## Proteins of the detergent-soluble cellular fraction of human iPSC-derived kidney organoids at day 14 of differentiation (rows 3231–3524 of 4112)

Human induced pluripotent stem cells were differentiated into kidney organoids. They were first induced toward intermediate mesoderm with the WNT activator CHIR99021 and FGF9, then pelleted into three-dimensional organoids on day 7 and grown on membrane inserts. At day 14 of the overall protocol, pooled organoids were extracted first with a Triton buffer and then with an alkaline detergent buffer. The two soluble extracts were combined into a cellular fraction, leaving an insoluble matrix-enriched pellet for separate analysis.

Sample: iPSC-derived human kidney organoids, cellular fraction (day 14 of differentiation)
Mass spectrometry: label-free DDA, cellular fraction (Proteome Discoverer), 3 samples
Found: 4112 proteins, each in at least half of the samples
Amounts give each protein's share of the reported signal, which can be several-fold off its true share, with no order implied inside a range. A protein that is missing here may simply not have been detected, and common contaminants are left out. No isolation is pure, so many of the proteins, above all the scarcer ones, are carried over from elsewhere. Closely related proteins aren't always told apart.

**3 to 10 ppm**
{"Gene": "A0A0A0MSI8", "Protein": "Exocyst complex component 5"}
{"Gene": "ABCC1", "Protein": "Uncharacterized protein DKFZp781G125"}
{"Gene": "ACAD10", "Protein": "Acyl-CoA dehydrogenase family member 10"}
{"Gene": "ACOX3", "Protein": "Peroxisomal acyl-coenzyme A oxidase 3"}
{"Gene": "ACTR1B", "Protein": "Beta-centractin"}
{"Gene": "ADAM9", "Protein": "Disintegrin and metalloproteinase domain-containing protein 9"}
{"Gene": "ADD2", "Protein": "ADD2 protein"}
{"Gene": "ADGRL2", "Protein": "Adhesion G protein-coupled receptor L2"}
{"Gene": "ADI1", "Protein": "Acireductone dioxygenase"}
{"Gene": "ADISSP", "Protein": "Adipose-secreted signaling protein"}
{"Gene": "AFDN", "Protein": "Afadin"}
{"Gene": "AGO2", "Protein": "Protein argonaute-2"}
{"Gene": "AIF1L", "Protein": "cDNA FLJ54805, highly similar to Ionized calcium-binding adapter molecule 2"}
{"Gene": "AKAP13", "Protein": "A-kinase anchor protein 13"}
{"Gene": "AKAP17A", "Protein": "A-kinase anchor protein 17A"}
{"Gene": "ALG10", "Protein": "Dol-P-Glc:Glc(2)Man(9)GlcNAc(2)-PP-Dol alpha-1,2-glucosyltransferase"}
{"Gene": "ALG11", "Protein": "GDP-Man:Man(3)GlcNAc(2)-PP-Dol alpha-1,2-mannosyltransferase"}
{"Gene": "ALG6", "Protein": "Dolichyl pyrophosphate Man9GlcNAc2 alpha-1,3-glucosyltransferase"}
{"Gene": "AMACR", "Protein": "cDNA FLJ10050 fis, clone HEMBA1001257, highly similar to Alpha-methylacyl-CoA racemase"}
{"Gene": "ARFGEF1", "Protein": "Brefeldin A-inhibited guanine nucleotide-exchange protein 1"}
{"Gene": "ARHGAP5", "Protein": "Rho GTPase-activating protein 5"}
{"Gene": "ARIH1", "Protein": "E3 ubiquitin-protein ligase ARIH1"}
{"Gene": "ARIH2", "Protein": "E3 ubiquitin-protein ligase ARIH2"}
{"Gene": "ARMC10", "Protein": "Armadillo repeat-containing protein 10"}
{"Gene": "ARMCX2", "Protein": "cDNA FLJ76303, highly similar to Homo sapiens armadillo repeat containing, X-linked 2 (ARMCX2), mRNA"}
{"Gene": "ARSB", "Protein": "Arylsulfatase B"}
{"Gene": "ASCC2", "Protein": "activating signal cointegrator 1 complex subunit 2, isoform CRA_a"}
{"Gene": "ASF1B", "Protein": "Histone chaperone ASF1B"}
{"Gene": "ATP5F1B", "Protein": "ATP synthase subunit beta, mitochondrial"}
{"Gene": "ATP9A", "Protein": "Probable phospholipid-transporting ATPase IIA"}
{"Gene": "AURKAIP1", "Protein": "Aurkaip1 protein"}
{"Gene": "B3GLCT", "Protein": "Beta-1,3-glucosyltransferase"}
{"Gene": "BGN", "Protein": "biglycan"}
{"Gene": "BOP1", "Protein": "Ribosome biogenesis protein BOP1"}
{"Gene": "BROX", "Protein": ""}
{"Gene": "C2orf49", "Protein": "Ashwin"}
{"Gene": "C9J7I2", "Protein": "UPF0505 protein C16orf62"}
{"Gene": "CACNA2D1", "Protein": "Voltage-dependent calcium channel subunit alpha-2/delta-1"}
{"Gene": "CACNA2D2", "Protein": "Voltage-dependent calcium channel subunit alpha-2/delta-2"}
{"Gene": "CALM2", "Protein": "cDNA, FLJ96792, highly similar to Homo sapiens calmodulin 2 (phosphorylase kinase, delta) (CALM2), mRNA"}
{"Gene": "CCDC50", "Protein": "Coiled-coil domain-containing protein 50"}
{"Gene": "CCDC88A", "Protein": "Girdin"}
{"Gene": "CCNL1", "Protein": "Cyclin-L1"}
{"Gene": "CDK16", "Protein": "cDNA FLJ56198, highly similar to Serine/threonine-protein kinase PCTAIRE-1"}
{"Gene": "CDK5", "Protein": "Cyclin-dependent kinase 5"}
{"Gene": "CDYL", "Protein": "Chromodomain Y-like protein"}
{"Gene": "CENPF", "Protein": "Centromere protein F"}
{"Gene": "CEPT1", "Protein": "Choline/ethanolaminephosphotransferase 1"}
{"Gene": "CHTF18", "Protein": "Chromosome transmission fidelity protein 18 homolog"}
{"Gene": "CIZ1", "Protein": "Cip1-interacting zinc finger protein"}
{"Gene": "CLIP1", "Protein": "CAP-Gly domain-containing linker protein 1"}
{"Gene": "CLYBL", "Protein": "Citramalyl-CoA lyase, mitochondrial"}
{"Gene": "CNTNAP1", "Protein": "Contactin-associated protein 1"}
{"Gene": "COL26A1", "Protein": "Collagen alpha-1(XXVI) chain"}
{"Gene": "COQ7", "Protein": "5-demethoxyubiquinone hydroxylase, mitochondrial"}
{"Gene": "CTTNBP2NL", "Protein": "CTTNBP2 N-terminal-like protein"}
{"Gene": "CUL7", "Protein": "cDNA FLJ76468, highly similar to Homo sapiens cullin 7 (CUL7), mRNA"}
{"Gene": "CUTC", "Protein": "Copper homeostasis protein cutC homolog"}
{"Gene": "CWF19L1", "Protein": "CWF19-like protein 1"}
{"Gene": "CYB5A", "Protein": "Cytochrome b5"}
{"Gene": "CYTH2", "Protein": "Cytohesin-2"}
{"Gene": "DCAF1", "Protein": "DDB1- and CUL4-associated factor 1"}
{"Gene": "DCK", "Protein": "deoxycytidine kinase"}
{"Gene": "DDX10", "Protein": "RNA helicase"}
{"Gene": "DDX27", "Protein": "Probable ATP-dependent RNA helicase DDX27"}
{"Gene": "DHODH", "Protein": "Dihydroorotate dehydrogenase (quinone), mitochondrial"}
{"Gene": "DHX8", "Protein": "cDNA FLJ56523, highly similar to ATP-dependent RNA helicase DHX8"}
{"Gene": "DNAJB6", "Protein": "DnaJ homolog subfamily B member 6"}
{"Gene": "DUSP3", "Protein": "Dual specificity protein phosphatase 3"}
{"Gene": "DYNLL2", "Protein": "Dynein light chain 2, cytoplasmic"}
{"Gene": "EPN2", "Protein": "cDNA FLJ10629 fis, clone NT2RP2005620, highly similar to Epsin-2"}
{"Gene": "EXOC7", "Protein": "Exocyst complex component 7"}
{"Gene": "EXOC8", "Protein": "Exocyst complex component 8"}
{"Gene": "EYA3", "Protein": "Protein phosphatase EYA3"}
{"Gene": "F5GYQ2", "Protein": "Multifunctional methyltransferase subunit TRM112-like protein"}
{"Gene": "FAM118B", "Protein": "Protein FAM118B"}
{"Gene": "FAM91A1", "Protein": "Protein FAM91A1"}
{"Gene": "FDX1", "Protein": "Adrenodoxin, mitochondrial"}
{"Gene": "FNTB", "Protein": "cDNA FLJ55216, highly similar to Protein farnesyltransferase subunit beta"}
{"Gene": "FOXK2", "Protein": "Forkhead box protein K2"}
{"Gene": "FRAS1", "Protein": "Extracellular matrix organizing protein FRAS1"}
{"Gene": "FREM2", "Protein": "FRAS1-related extracellular matrix protein 2"}
{"Gene": "GALE", "Protein": "UDP-glucose 4-epimerase"}
{"Gene": "GAMT", "Protein": "Guanidinoacetate N-methyltransferase"}
{"Gene": "GAPVD1", "Protein": "GTPase-activating protein and VPS9 domain-containing protein 1"}
{"Gene": "GFM2", "Protein": "Ribosome-releasing factor 2, mitochondrial"}
{"Gene": "GGCX", "Protein": "gamma-glutamyl carboxylase"}
{"Gene": "GOLGA5", "Protein": "cDNA FLJ76981, highly similar to Homo sapiens golgi autoantigen, golgin subfamily a, 5 (GOLGA5), mRNA"}
{"Gene": "GOLGA7", "Protein": "Golgin subfamily A member 7"}
{"Gene": "HAX1", "Protein": "HCLS1-associated protein X-1"}
{"Gene": "HINT2", "Protein": "protein kinase C inhibitor-2"}
{"Gene": "HIP1R", "Protein": "Huntingtin-interacting protein 1-related protein"}
{"Gene": "HLA-C", "Protein": "HLA class I histocompatibility antigen, C alpha chain"}
{"Gene": "HSPA14", "Protein": "Heat shock 70 kDa protein 14"}
{"Gene": "HVCN1", "Protein": "Voltage-gated hydrogen channel 1"}
{"Gene": "IGFBP2", "Protein": "Insulin-like growth factor-binding protein 2"}
{"Gene": "IGFBP7", "Protein": "Insulin-like growth factor-binding protein 7"}
{"Gene": "IMPACT", "Protein": "Impact homolog (Mouse), isoform CRA_c"}
{"Gene": "INTS10", "Protein": "Integrator complex subunit 10"}
{"Gene": "INTS4", "Protein": ""}
{"Gene": "IPO8", "Protein": "Importin-8"}
{"Gene": "IRF2BP1", "Protein": "Interferon regulatory factor 2-binding protein 1"}
{"Gene": "ISCU", "Protein": "Iron-sulfur cluster assembly enzyme ISCU"}
{"Gene": "IVNS1ABP", "Protein": "Influenza virus NS1A-binding protein"}
{"Gene": "JPT2", "Protein": "Jupiter microtubule-associated homolog 2"}
{"Gene": "KBTBD11", "Protein": "Kelch repeat and BTB domain-containing protein 11"}
{"Gene": "KHDRBS3", "Protein": "KH domain-containing, RNA-binding, signal transduction-associated protein 3"}
{"Gene": "KIF15", "Protein": "Kinesin-like protein KIF15"}
{"Gene": "KIFC1", "Protein": "Kinesin-like protein"}
{"Gene": "KIRREL1", "Protein": "Kin of IRRE-like protein 1"}
{"Gene": "KPNA1", "Protein": "Importin subunit alpha"}
{"Gene": "LCORL", "Protein": "Ligand-dependent nuclear receptor corepressor-like protein"}
{"Gene": "LIN7A", "Protein": "Protein lin-7 homolog A"}
{"Gene": "LMCD1", "Protein": "LIM and cysteine-rich domains protein 1"}
{"Gene": "LOC440264", "Protein": "LINE-1 retrotransposable element ORF1 protein"}
{"Gene": "LRCH4", "Protein": "Leucine-rich repeat and calponin homology domain-containing protein 4"}
{"Gene": "LRRC41", "Protein": "Leucine-rich repeat-containing protein 41"}
{"Gene": "LSM1", "Protein": "U6 snRNA-associated Sm-like protein LSm1"}
{"Gene": "LSM14B", "Protein": "Protein LSM14 homolog B"}
{"Gene": "LTN1", "Protein": "E3 ubiquitin-protein ligase listerin"}
{"Gene": "LXN", "Protein": "Latexin"}
{"Gene": "LZTFL1", "Protein": "Leucine zipper transcription factor-like protein 1"}
{"Gene": "MAN1B1", "Protein": "alpha-1,2-mannosidase"}
{"Gene": "MANBA", "Protein": "Beta-mannosidase"}
{"Gene": "MAP2K1", "Protein": "Dual specificity mitogen-activated protein kinase kinase 1"}
{"Gene": "MBLAC2", "Protein": "Acyl-coenzyme A thioesterase MBLAC2"}
{"Gene": "MCAM", "Protein": "cDNA, FLJ92775, highly similar to Homo sapiens melanoma cell adhesion molecule (MCAM), mRNA"}
{"Gene": "MEN1", "Protein": "multiple endocrine neoplasia I, isoform CRA_c"}
{"Gene": "MEPCE", "Protein": "7SK snRNA methylphosphate capping enzyme"}
{"Gene": "METTL15", "Protein": "12S rRNA N(4)-cytidine methyltransferase METTL15"}
{"Gene": "METTL16", "Protein": "RNA N(6)-adenosine-methyltransferase METTL16"}
{"Gene": "METTL26", "Protein": "Methyltransferase-like 26"}
{"Gene": "MGMT", "Protein": "cDNA FLJ56323, highly similar to Methylated-DNA--protein-cysteinemethyltransferase"}
{"Gene": "MIOS", "Protein": "cDNA FLJ61235, weakly similar to WD repeat protein YBL104C"}
{"Gene": "MLF2", "Protein": "Myeloid leukemia factor 2"}
{"Gene": "MLST8", "Protein": "Target of rapamycin complex subunit LST8"}
{"Gene": "MLYCD", "Protein": "Malonyl-CoA decarboxylase, mitochondrial"}
{"Gene": "MOSPD2", "Protein": "Motile sperm domain-containing protein 2"}
{"Gene": "MTFP1", "Protein": "Mitochondrial fission process protein 1"}
{"Gene": "MTIF2", "Protein": "similar to mitochondrial translational initiation factor 2"}
{"Gene": "MYH14", "Protein": "Myosin-14"}
{"Gene": "N4BP2", "Protein": "NEDD4 binding protein 2"}
{"Gene": "NCAPD3", "Protein": "Condensin-2 complex subunit D3"}
{"Gene": "NDRG1", "Protein": "Transformation-related protein 14"}
{"Gene": "NDUFAF1", "Protein": "Complex I intermediate-associated protein 30, mitochondrial"}
{"Gene": "NKRF", "Protein": "NF-kappa-B-repressing factor"}
{"Gene": "NOC4L", "Protein": "Nucleolar complex protein 4 homolog"}
{"Gene": "NRF1", "Protein": "Nuclear respiratory factor 1"}
{"Gene": "NRP2", "Protein": "Neuropilin-2"}
{"Gene": "NSA2", "Protein": "Ribosome biogenesis protein NSA2 homolog"}
{"Gene": "NUBP2", "Protein": "Cytosolic Fe-S cluster assembly factor NUBP2"}
{"Gene": "NUBPL", "Protein": "cDNA FLJ59772, highly similar to Nucleotide-binding protein-like"}
{"Gene": "NUDT11", "Protein": "Diphosphoinositol polyphosphate phosphohydrolase 3-beta"}
{"Gene": "NUDT16", "Protein": "cDNA FLJ57941, highly similar to Nucleoside diphosphate-linked moiety X motif16"}
{"Gene": "NUDT19", "Protein": "Acyl-coenzyme A diphosphatase NUDT19"}
{"Gene": "OPLAH", "Protein": "5-oxoprolinase"}
{"Gene": "ORC4", "Protein": "Uncharacterized protein ORC4L"}
{"Gene": "OSBPL11", "Protein": "Oxysterol-binding protein-related protein 11"}
{"Gene": "OSTF1", "Protein": "Osteoclast-stimulating factor 1"}
{"Gene": "PANK4", "Protein": "pantothenate kinase 4"}
{"Gene": "PARP2", "Protein": "poly"}
{"Gene": "PARS2", "Protein": "Probable proline--tRNA ligase, mitochondrial"}
{"Gene": "PAWR", "Protein": "PRKC apoptosis WT1 regulator protein"}
{"Gene": "PCBD1", "Protein": "Pterin-4-alpha-carbinolamine dehydratase"}
{"Gene": "PCDHGB6", "Protein": "Protocadherin gamma-B6"}
{"Gene": "PDCL3", "Protein": "Phosducin-like protein 3"}
{"Gene": "PDIA5", "Protein": "Protein disulfide-isomerase A5"}
{"Gene": "PGAP1", "Protein": "GPI inositol-deacylase"}
{"Gene": "PGGHG", "Protein": "Protein-glucosylgalactosylhydroxylysine glucosidase"}
{"Gene": "PHF10", "Protein": "PHD finger protein 10"}
{"Gene": "PHF2", "Protein": "Lysine-specific demethylase PHF2"}
{"Gene": "PIAS1", "Protein": "Protein inhibitor of activated STAT1"}
{"Gene": "PIK3R4", "Protein": "cDNA, FLJ94957, highly similar to Homo sapiens phosphoinositide-3-kinase, regulatory subunit 4, p150 (PIK3R4), mRNA"}
{"Gene": "PLSCR3", "Protein": "Phospholipid scramblase"}
{"Gene": "PLXNA2", "Protein": "Plexin-A2"}
{"Gene": "PNPLA6", "Protein": "Patatin-like phospholipase domain-containing protein 6"}
{"Gene": "POLR3B", "Protein": "DNA-directed RNA polymerase subunit beta"}
{"Gene": "POLR3D", "Protein": "DNA-directed RNA polymerase III subunit RPC4"}
{"Gene": "POP1", "Protein": "Processing of 1, ribonuclease P/MRP subunit (S. cerevisiae)"}
{"Gene": "POU4F3", "Protein": "POU domain, class 4, transcription factor 3, isoform CRA_a"}
{"Gene": "POU6F1", "Protein": "POU domain protein"}
{"Gene": "PPCS", "Protein": "Phosphopantothenate--cysteine ligase"}
{"Gene": "PPIAL4C", "Protein": "Peptidyl-prolyl cis-trans isomerase A-like 4C"}
{"Gene": "PPIL2", "Protein": "RING-type E3 ubiquitin-protein ligase PPIL2"}
{"Gene": "PPP4R1", "Protein": "Serine/threonine-protein phosphatase 4 regulatory subunit 1"}
{"Gene": "PPP6R1", "Protein": "Serine/threonine-protein phosphatase 6 regulatory subunit 1"}
{"Gene": "PRKAR2B", "Protein": "cDNA FLJ46798 fis, clone TRACH3031660, highly similar to cAMP-dependent protein kinase type II-beta regulatory subunit"}
{"Gene": "PRMT6", "Protein": "Protein arginine N-methyltransferase 6"}
{"Gene": "PRPF39", "Protein": "Pre-mRNA-processing factor 39"}
{"Gene": "PRPH", "Protein": "Peripherin"}
{"Gene": "PRRC2B", "Protein": "Protein PRRC2B"}
{"Gene": "PRTFDC1", "Protein": "Phosphoribosyltransferase domain-containing protein 1"}
{"Gene": "PSME4", "Protein": "Proteasome activator complex subunit 4"}
{"Gene": "PTDSS2", "Protein": "phosphatidylserine synthase 2"}
{"Gene": "PTPN12", "Protein": "tyrosine-protein phosphatase"}
{"Gene": "PTPRS", "Protein": "Receptor-type tyrosine-protein phosphatase S"}
{"Gene": "PVRL1", "Protein": "Poliovirus receptor-related 1"}
{"Gene": "QARS", "Protein": "QARS protein"}
{"Gene": "RAB11FIP1", "Protein": "Rab11 family-interacting protein 1"}
{"Gene": "RAB12", "Protein": "Ras-related protein Rab-12"}
{"Gene": "RABEP1", "Protein": "Rab GTPase-binding effector protein 1"}
{"Gene": "RBM34", "Protein": "RNA-binding protein 34"}
{"Gene": "RBM5", "Protein": "RNA-binding protein 5"}
{"Gene": "RBX1", "Protein": "E3 ubiquitin-protein ligase RBX1"}
{"Gene": "RCL1", "Protein": "RNA 3'-terminal phosphate cyclase-like protein"}
{"Gene": "RECK", "Protein": "Reversion-inducing cysteine-rich protein with Kazal motifs"}
{"Gene": "REPIN1", "Protein": "cDNA FLJ77771, highly similar to Homo sapiens replication initiator 1, mRNA"}
{"Gene": "RETSAT", "Protein": "All-trans-retinol 13,14-reductase"}
{"Gene": "RMDN3", "Protein": "Regulator of microtubule dynamics protein 3"}
{"Gene": "RNF170", "Protein": "E3 ubiquitin-protein ligase RNF170"}
{"Gene": "RNGTT", "Protein": "mRNA-capping enzyme"}
{"Gene": "RPL26L1", "Protein": "60S ribosomal protein L26-like 1"}
{"Gene": "RPUSD2", "Protein": "Pseudouridylate synthase RPUSD2"}
{"Gene": "RRP15", "Protein": "cDNA FLJ75605, highly similar to Homo sapiens CGI-115 protein (CGI-115), mRNA"}
{"Gene": "RTFDC1", "Protein": "protein RTF2 homolog"}
{"Gene": "RTL8C", "Protein": "Retrotransposon Gag-like protein 8C"}
{"Gene": "S4R400", "Protein": "focadhesin"}
{"Gene": "SAP130", "Protein": "Histone deacetylase complex subunit SAP130"}
{"Gene": "SEC16A", "Protein": "Protein transport protein Sec16"}
{"Gene": "SEC24A", "Protein": "Protein transport protein Sec24A"}
{"Gene": "SELENON", "Protein": "Selenoprotein N"}
{"Gene": "SEPTIN10", "Protein": "Septin-10"}
{"Gene": "SETD3", "Protein": "Actin-histidine N-methyltransferase"}
{"Gene": "SETDB1", "Protein": "Histone-lysine N-methyltransferase SETDB1"}
{"Gene": "SFT2D3", "Protein": "Vesicle transport protein SFT2C"}
{"Gene": "SKP1", "Protein": "s-phase kinase-associated protein 1"}
{"Gene": "SLC20A2", "Protein": "phosphate transporter"}
{"Gene": "SLC25A20", "Protein": "cDNA FLJ53016, highly similar to Mitochondrial carnitine/acylcarnitine carrier protein"}
{"Gene": "SLC27A3", "Protein": "Long-chain fatty acid transport protein 3"}
{"Gene": "SLC27A4", "Protein": "Long-chain fatty acid transport protein 4"}
{"Gene": "SLC30A9", "Protein": "cDNA, FLJ93277, highly similar to Homo sapiens solute carrier family 30 (zinc transporter), member 9(SLC30A9), mRNA"}
{"Gene": "SLC35A2", "Protein": "UDP-galactose translocator"}
{"Gene": "SLMAP", "Protein": "Sarcolemmal membrane-associated protein"}
{"Gene": "SMYD5", "Protein": "cDNA FLJ52663, highly similar to SET and MYND domain-containing protein 5"}
{"Gene": "SNCA", "Protein": "Alpha-synuclein"}
{"Gene": "SNRNP27", "Protein": "U4/U6.U5 small nuclear ribonucleoprotein 27 kDa protein"}
{"Gene": "SPG21", "Protein": "Maspardin"}
{"Gene": "STAG1", "Protein": "Cohesin subunit SA-1"}
{"Gene": "STAM2", "Protein": "Signal transducing adapter molecule 2"}
{"Gene": "STK39", "Protein": "Serine threonine kinase 39 isoform B"}
{"Gene": "STON1-GTF2A1L", "Protein": "STON1-GTF2A1L readthrough"}
{"Gene": "STRA6", "Protein": "cDNA FLJ34908 fis, clone NT2RI2006294, highly similar to Homo sapiens stimulated by retinoic acid gene 6 homolog (STRA6), mRNA"}
{"Gene": "STX16", "Protein": "Syntaxin-16"}
{"Gene": "STX6", "Protein": "Syntaxin-6"}
{"Gene": "TAOK1", "Protein": "Serine/threonine-protein kinase TAO1"}
{"Gene": "TASOR", "Protein": "Protein TASOR"}
{"Gene": "TBPL1", "Protein": "TATA box-binding protein-like 1"}
{"Gene": "THAP11", "Protein": "THAP domain-containing protein 11"}
{"Gene": "THSD7A", "Protein": "Thrombospondin type-1 domain-containing protein 7A"}
{"Gene": "THUMPD3", "Protein": "tRNA (guanine(6)-N(2))-methyltransferase THUMP3"}
{"Gene": "TIGAR", "Protein": "Fructose-2,6-bisphosphatase TIGAR"}
{"Gene": "TMCC3", "Protein": "Transmembrane and coiled-coil domain family 3, isoform CRA_c"}
{"Gene": "TMEM201", "Protein": "Transmembrane protein 201"}
{"Gene": "TMT1B", "Protein": "Thiol S-methyltransferase TMT1B"}
{"Gene": "TMTC4", "Protein": "Protein O-mannosyl-transferase TMTC4"}
{"Gene": "TPPP3", "Protein": "Tubulin polymerization-promoting protein family member 3"}
{"Gene": "TRAPPC1", "Protein": "Trafficking protein particle complex subunit 1"}
{"Gene": "TSPAN15", "Protein": "Tetraspanin-15"}
{"Gene": "TSPYL5", "Protein": "Testis-specific Y-encoded-like protein 5"}
{"Gene": "TSR1", "Protein": "Pre-rRNA-processing protein TSR1 homolog"}
{"Gene": "TSSC4", "Protein": "U5 small nuclear ribonucleoprotein TSSC4"}
{"Gene": "TUBB2A", "Protein": "Tubulin beta-2A chain"}
{"Gene": "TUT7", "Protein": "Terminal uridylyltransferase 7"}
{"Gene": "UBR5", "Protein": "E3 ubiquitin-protein ligase UBR5"}
{"Gene": "UBXN6", "Protein": "UBX domain-containing protein 6"}
{"Gene": "USF2", "Protein": "Upstream stimulatory factor 2"}
{"Gene": "USP22", "Protein": "Ubiquitin carboxyl-terminal hydrolase 22"}
{"Gene": "UTP14A", "Protein": "U3 small nucleolar RNA-associated protein 14 homolog A"}
{"Gene": "UTP4", "Protein": "U3 small nucleolar RNA-associated protein 4 homolog"}
{"Gene": "VEZF1", "Protein": "Vascular endothelial zinc finger 1"}
{"Gene": "VPS16", "Protein": "Vacuolar protein sorting-associated protein 16 homolog"}
{"Gene": "VPS18", "Protein": "Vacuolar protein sorting-associated protein 18 homolog"}
{"Gene": "VWA5A", "Protein": "von Willebrand factor A domain-containing protein 5A"}
{"Gene": "WARS2", "Protein": "cDNA FLJ53098, highly similar to Tryptophanyl-tRNA synthetase, mitochondrial"}
{"Gene": "WASF2", "Protein": "Actin-binding protein WASF2"}
{"Gene": "WASL", "Protein": "Actin nucleation-promoting factor WASL"}
{"Gene": "WDR11", "Protein": "cDNA, FLJ96114, highly similar to Homo sapiens bromodomain and WD repeat domain containing 2 (BRWD2), mRNA"}
{"Gene": "WDR46", "Protein": ""}
{"Gene": "WDR75", "Protein": "cDNA FLJ77055, highly similar to Homo sapiens WD repeat domain 75 (WDR75), mRNA"}
{"Gene": "WNK2", "Protein": "Serine/threonine-protein kinase WNK2"}
{"Gene": "WWOX", "Protein": "cDNA FLJ56924, highly similar to WW domain-containing oxidoreductase"}
{"Gene": "YAP1", "Protein": "Transcriptional coactivator YAP1"}
{"Gene": "YIPF6", "Protein": "Protein YIPF"}
{"Gene": "ZADH2", "Protein": "Zadh2 protein"}
{"Gene": "ZC3H7A", "Protein": "Zinc finger CCCH domain-containing protein 7A"}
{"Gene": "ZC3HAV1", "Protein": "Zinc finger CCCH-type antiviral protein 1"}
{"Gene": "ZCCHC8", "Protein": "Zinc finger CCHC domain-containing protein 8"}
{"Gene": "ZDHHC17", "Protein": "Palmitoyltransferase ZDHHC17"}
{"Gene": "ZFP91", "Protein": "hCG2039447, isoform CRA_d"}
{"Gene": "ZMIZ1", "Protein": "Retinoic acid induced 17, isoform CRA_a"}
{"Gene": "ZNF318", "Protein": "Zinc finger protein 318"}
{"Gene": "ZNF358", "Protein": "Zinc finger protein 358"}
{"Gene": "ZNF622", "Protein": "Cytoplasmic 60S subunit biogenesis factor ZNF622"}
{"Gene": "ZNF740", "Protein": "Zinc finger protein 740"}